**Arabidopsis thaliana At2g20390, Cytochrome oxidase complex assembly protein**

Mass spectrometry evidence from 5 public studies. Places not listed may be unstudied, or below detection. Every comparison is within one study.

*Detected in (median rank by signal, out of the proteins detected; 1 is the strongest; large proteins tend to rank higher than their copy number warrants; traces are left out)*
whole plant: rank 4800 of 10000 (1 study)
seedling: rank 3900 of 5800 (1 study)
root: rank 4400 of 7100 (2 studies, 4200 to 4600)

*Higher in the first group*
ciaf1-1 mutant vs wild type Col-0 [leaves of mature rosette of Arabidopsis thaliana]: 1.4× (n=2)